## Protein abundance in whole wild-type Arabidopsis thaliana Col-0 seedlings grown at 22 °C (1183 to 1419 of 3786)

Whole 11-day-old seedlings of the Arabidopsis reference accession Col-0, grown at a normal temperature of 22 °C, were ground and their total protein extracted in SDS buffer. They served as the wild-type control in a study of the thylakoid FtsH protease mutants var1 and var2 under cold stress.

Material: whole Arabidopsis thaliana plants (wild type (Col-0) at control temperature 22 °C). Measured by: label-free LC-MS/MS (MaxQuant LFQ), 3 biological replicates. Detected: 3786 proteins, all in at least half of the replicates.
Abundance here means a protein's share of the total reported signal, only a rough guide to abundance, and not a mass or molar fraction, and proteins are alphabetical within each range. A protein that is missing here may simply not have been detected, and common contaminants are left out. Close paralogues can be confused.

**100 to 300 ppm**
gene	description
AAE7	Acetate/butyrate--CoA ligase AAE7, peroxisomal
accD	Acetyl-coenzyme A carboxylase carboxyl transferase subunit beta, chloroplastic
ACLB-2	ATP-citrate synthase beta chain protein 2
ACX1	Peroxisomal acyl-coenzyme A oxidase 1
ACX4	Acyl-coenzyme A oxidase 4, peroxisomal
AGAL3	Alpha-galactosidase 3
AHASS1	Acetolactate synthase small subunit 1, chloroplastic
APF2	Aspartyl protease family protein 2
APM1	Aminopeptidase M1
APP1	Aminopeptidase P1
APS2	ATP sulfurylase 2
ARAC5/ARAC4/ARAC3/…	Rac-like GTP-binding protein ARAC5
ARL8A	ADP-ribosylation factor-like protein 8a
ASNAP2	Alpha-soluble NSF attachment protein 2
At1g02150	Pentatricopeptide repeat-containing protein At1g02150
At1g04040	At1g04040/F21M11_2
At1g06690	Uncharacterized oxidoreductase At1g06690, chloroplastic
At1g06760	Histone H1.1
At1g16350	Inosine-5'-monophosphate dehydrogenase 2
At1g21670	DPP6 amino-terminal domain protein
At1g23130	At1g23130/T26J12_10
At1g33600	Leucine-rich repeat (LRR) family protein
At1g57770	FAD/NAD(P)-binding oxidoreductase family protein
At1g64430	Pentatricopeptide repeat (PPR) superfamily protein
At1g65820	Glutathione S-transferase 3, mitochondrial
At1g68590/At5g15760	Small ribosomal subunit protein cS23z
At1g70820	phosphoglucomutase (alpha-D-glucose-1,6-bisphosphate-dependent)
At1g74260	Probable phosphoribosylformylglycinamidine synthase, chloroplastic/mitochondrial
At2g10940	At2g10940/F15K19.1
At2g30930	Expressed protein
At2g32520	Alpha/beta-Hydrolases superfamily protein
At2g33210	Chaperonin CPN60-like 1, mitochondrial
At2g33220/MEE4	NADH dehydrogenase [ubiquinone] 1 alpha subcomplex subunit 13-B
At2g44920	Thylakoid lumenal 15 kDa protein 1, chloroplastic
At2g45640	Histone deacetylase complex subunit SAP18
At2g47710	Adenine nucleotide alpha hydrolases-like superfamily protein
At3g16850	Pectin lyase-like superfamily protein
At3g17340	ARM repeat superfamily protein
At3g18860	AT3g18860/MCB22_3
At4g10320	Isoleucine--tRNA ligase, cytoplasmic
At4g15545	Uncharacterized protein At4g15545
At4g19880	Glutathione S-transferase family protein
At4g29120	Probable 3-hydroxyisobutyrate dehydrogenase-like 1, mitochondrial
At4g30220	Probable small nuclear ribonucleoprotein F
At4g39970	Haloacid dehalogenase-like hydrolase domain-containing protein At4g39970
At5g05010	Coatomer subunit delta
At5g38980	At5g38980
At5g47030	ATP synthase subunit delta', mitochondrial
At5g48480	Uncharacterized protein At5g48480
At5g52840	Probable NADH dehydrogenase [ubiquinone] 1 alpha subcomplex subunit 5, mitochondrial
At5g52970	Thylakoid lumenal 15.0 kDa protein 2, chloroplastic
At5g59870	Probable histone H2A.7
ATALBA2	Alba DNA/RNA-binding protein
ATTI2	Defensin-like protein 193
ATUSP	AT3g53990
BAM3	Beta-amylase 3, chloroplastic
BFRUCT4	Acid beta-fructofuranosidase 4, vacuolar
BGLC1	Beta-D-glucan exohydrolase-like protein
BGLU22	Beta-glucosidase 22
BIG5	Brefeldin A-inhibited guanine nucleotide-exchange protein 5
CAC3	Acetyl-coenzyme A carboxylase carboxyl transferase subunit alpha, chloroplastic
CBF5	H/ACA ribonucleoprotein complex subunit 4
CER2	Protein ECERIFERUM 2
CGR2	Probable pectin methylesterase CGR2
CHLH	Magnesium-chelatase subunit ChlH, chloroplastic
CINV1	Alkaline/neutral invertase CINV1
CJD1	Protein CHLOROPLAST J-LIKE DOMAIN 1, chloroplastic
CLB	Calcium-dependent lipid-binding protein
CLD1	Alpha/beta-Hydrolases superfamily protein
CLMP1	Protein CLMP1
CLPR4	ATP-dependent Clp protease proteolytic subunit-related protein 4, chloroplastic
CP12-2	Calvin cycle protein CP12-2, chloroplastic
CPP1	Protein CHAPERONE-LIKE PROTEIN OF POR1, chloroplastic
CRRSP38	Cysteine-rich repeat secretory protein 38
CSE	Caffeoylshikimate esterase
CYN	Cyanate hydratase
CYP19-3	Peptidyl-prolyl cis-trans isomerase CYP19-3
CYP37	Peptidyl-prolyl cis-trans isomerase CYP37, chloroplastic
CYP38	Peptidyl-prolyl cis-trans isomerase CYP38, chloroplastic
CYP706A1	Cytochrome P450, family 706, subfamily A, polypeptide 1
CYP706A6	At4g12320
DEGP2	Protease Do-like 2, chloroplastic
DIT2-1	Dicarboxylate transporter 2.1, chloroplastic
DPE2	4-alpha-glucanotransferase DPE2
DRP1A	Phragmoplastin DRP1A
DRP1E	Phragmoplastin DRP1E
DSP4	Phosphoglucan phosphatase DSP4, chloroplastic
EIF(ISO)4G1	Eukaryotic translation initiation factor isoform 4G-1
EIF4A3	Eukaryotic initiation factor 4A-III homolog
ELF5A-3	Eukaryotic translation initiation factor 5A-3
EMB2247	Valine--tRNA ligase, chloroplastic/mitochondrial 2
EMB86	Alanine--tRNA ligase, chloroplastic/mitochondrial
ENODL17	Early nodulin-like protein 17
F15H11.2	At1g70770
F18E5.200	AT4g21580/F18E5_200
F26K9_270	Small nuclear ribonucleoprotein Sm D2
F9D12.8	F9D12.8 protein
FD3	Ferredoxin-3, chloroplastic
FER4	Ferritin-4, chloroplastic
FKBP12	Peptidyl-prolyl cis-trans isomerase FKBP12
FLK	Flowering locus K homology domain
FPS1	Farnesyl pyrophosphate synthase 1, mitochondrial
GPX2	Probable glutathione peroxidase 2
GRXS16	Bifunctional monothiol glutaredoxin-S16, chloroplastic
GSTL2	Glutathione S-transferase L2, chloroplastic
GWD1	Alpha-glucan water dikinase 1, chloroplastic
HIR3	Hypersensitive-induced response protein 3
HISN1B	ATP phosphoribosyltransferase 2, chloroplastic
HISN8	Histidinol dehydrogenase, chloroplastic
HPR2	Glyoxylate/hydroxypyruvate reductase A HPR2
IBI1	Aspartate--tRNA ligase 2, cytoplasmic
ISPF	2-C-methyl-D-erythritol 2,4-cyclodiphosphate synthase, chloroplastic
ISPH	4-hydroxy-3-methylbut-2-enyl diphosphate reductase, chloroplastic
JAL33	Jacalin-related lectin 33
KCR1	Very-long-chain 3-oxoacyl-CoA reductase 1
LACS9	Long chain acyl-CoA synthetase 9, chloroplastic
LPA3	Protein LPA3
LTP6	Non-specific lipid-transfer protein 6
MAB16.20	Alpha/beta-Hydrolases superfamily protein
MAP1B	Methionine aminopeptidase 1B, chloroplastic
MFP1	MAR-binding filament-like protein 1
MLP328	MLP-like protein 328
MNB8.2	At5g52960
MQD19.19	Aluminum induced protein with YGL and LRDR motifs
MUR1	GDP-mannose 4,6 dehydratase 2
NAT6	Nucleobase-ascorbate transporter 6
ndhI	NAD(P)H-quinone oxidoreductase subunit I, chloroplastic
ndhJ	NAD(P)H-quinone oxidoreductase subunit J, chloroplastic
NFS2	Cysteine desulfurase 1, chloroplastic
NLP3	Omega-amidase, chloroplastic
NMT1	Phosphoethanolamine N-methyltransferase 1
NMT3	Phosphoethanolamine N-methyltransferase 3
NODGS	Nodulin/glutamine synthase-like protein
OEP24B	Outer envelope pore protein 24B, chloroplastic
OST48	Dolichyl-diphosphooligosaccharide--protein glycosyltransferase 48 kDa subunit
OTC	Ornithine transcarbamylase, chloroplastic
PAP13	Probable plastid-lipid-associated protein 13, chloroplastic
PAP4	Probable plastid-lipid-associated protein 4, chloroplastic
PDE194	methionyl-tRNA formyltransferase
PER31	Peroxidase 31
PER39	Peroxidase 39
PER71	Peroxidase 71
PGIC	Glucose-6-phosphate isomerase, cytosolic
PGIP1	Polygalacturonase inhibitor 1
PMRT15	Protein arginine N-methyltransferase 1.5
PNP1	Polyribonucleotide nucleotidyltransferase 1, chloroplastic
PP2AA1	Serine/threonine-protein phosphatase 2A 65 kDa regulatory subunit A alpha isoform
PPD1	PsbP domain-containing protein 1, chloroplastic
PRMT13	Probable histone-arginine methyltransferase 1.3
PUR5	Phosphoribosylformylglycinamidine cyclo-ligase, chloroplastic
PVA11	Vesicle-associated protein 1-1
PXM16	Insulin-degrading enzyme-like 1, peroxisomal
PYD1	Dihydropyrimidine dehydrogenase (NADP(+)), chloroplastic
RABB1C	Ras-related protein RABB1c
RBP45C	Polyadenylate-binding protein RBP45C
RD19A	Cysteine protease RD19A
REM19	B3 domain-containing protein REM19
RH37	DEAD-box ATP-dependent RNA helicase 37
RH38	DEAD-box ATP-dependent RNA helicase 38
RIQ1	Wiskott-aldrich syndrome family protein, putative (DUF1118)
RNJ	Ribonuclease J
RPL13D	Large ribosomal subunit protein eL13x
RPL32B	Large ribosomal subunit protein eL32y
RPN3A	26S proteasome non-ATPase regulatory subunit 3 homolog A
RPN7	26S proteasome non-ATPase regulatory subunit 6 homolog
rpoB	DNA-directed RNA polymerase subunit beta
RPT5A/RPT5B	26S proteasome regulatory subunit 6A homolog A
SAFE1	Rubisco methyltransferase family protein
SAR1B	Small COPII coat GTPase SAR1B
SBT1.7	Subtilisin-like protease SBT1.7
SCPL24	Serine carboxypeptidase 24
SEC13A	Protein transport protein SEC13 homolog A
SECA1	Protein translocase subunit SECA1, chloroplastic
SEOA	Protein SIEVE ELEMENT OCCLUSION A
SHM3	Serine hydroxymethyltransferase 3, chloroplastic
SMD3B/SMD3A	Small nuclear ribonucleoprotein SmD3b
SOT16	Cytosolic sulfotransferase 16
SPR1	Protein SPIRAL1
SS1	Starch synthase 1, chloroplastic/amyloplastic
STR1	Thiosulfate/3-mercaptopyruvate sulfurtransferase 1, mitochondrial
STR10	Rhodanese-like domain-containing protein 10
SUS4	Sucrose synthase 4
SWIB2	Expressed protein
SYNC1	Asparagine--tRNA ligase, cytoplasmic 1
T22K7_10	Nicalin
THRRS	Threonine--tRNA ligase, mitochondrial 1
TIC40	Protein TIC 40, chloroplastic
TIF3H1	Eukaryotic translation initiation factor 3 subunit H
TMN9	Transmembrane 9 superfamily member 9
TOM40-1	Mitochondrial import receptor subunit TOM40-1
TSBTYPE2	tryptophan synthase
TUBB5	Tubulin beta-5 chain
TWD40-2	Transducin/WD40 repeat-like superfamily protein
TWN2	Valine--tRNA ligase, mitochondrial 1
UCRY	Cytochrome b-c1 complex subunit 10, mitochondrial
UGD4	UDP-glucose 6-dehydrogenase 4
UGT73B3	UDP-glycosyltransferase 73B3
UGT85A1	UDP-glycosyltransferase 85A1
UVR8	Ultraviolet-B receptor UVR8
VDAC4	Mitochondrial outer membrane protein porin 4
VDE1	Violaxanthin de-epoxidase, chloroplastic
VLN3	Villin-3
VPS29	Vacuolar protein sorting-associated protein 29
ycf4	Photosystem I assembly protein Ycf4
ZW9	At1g58270/F19C14_8

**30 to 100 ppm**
symbol	description
AATP2	ADP,ATP carrier protein 2, chloroplastic
AILP1	Aluminum induced protein with YGL and LRDR motifs
AKR2B	Ankyrin repeat domain-containing protein 2B
ALDH6B2	Methylmalonate-semialdehyde dehydrogenase [acylating], mitochondrial
ASE2	Amidophosphoribosyltransferase 2, chloroplastic
At1g15270	F9L1.21 protein
At1g43190	Polypyrimidine tract-binding protein homolog 3
At1g64710	Alcohol dehydrogenase-like 4
At2g21160	Translocon-associated protein subunit alpha
At3g12800	Peroxisomal 2,4-dienoyl-CoA reductase [(3E)-enoyl-CoA-producing]
At3g23300	Probable methyltransferase PMT1
ATTI6	Defensin-like protein 197
CHLI2	Magnesium-chelatase subunit ChlI-2, chloroplastic
CLPT1	ATP-dependent Clp protease ATP-binding subunit CLPT1, chloroplastic
F24G16.250	Nucleic acid-binding, OB-fold-like protein
GATA	Glutamyl-tRNA(Gln) amidotransferase subunit A, chloroplastic/mitochondrial
GATB	Glutamyl-tRNA(Gln) amidotransferase subunit B, chloroplastic/mitochondrial
GET3A	ATPase GET3A
GLY3	Persulfide dioxygenase ETHE1 homolog, mitochondrial
HCF173	Protein HIGH CHLOROPHYLL FLUORESCENCE PHENOTYPE 173, chloroplastic
HSP90-6	Heat shock protein 90-6, mitochondrial
LHCB1.3	Chlorophyll a-b binding protein 1, chloroplastic
MAH20.10	Ribosomal RNA small subunit methyltransferase J
MAP1D	Methionine aminopeptidase 1D, chloroplastic/mitochondrial
MUA22.12	Major facilitator superfamily protein
NAPRT1	Nicotinate phosphoribosyltransferase 1
OVA2	Isoleucine--tRNA ligase, chloroplastic/mitochondrial
PAL1	Phenylalanine ammonia-lyase 1
SCPL26	Serine carboxypeptidase-like 26
STR11	Rhodanese-like domain-containing protein 11, chloroplastic
TIC214	Protein TIC 214
WPP2/WPP1	WPP domain-containing protein 2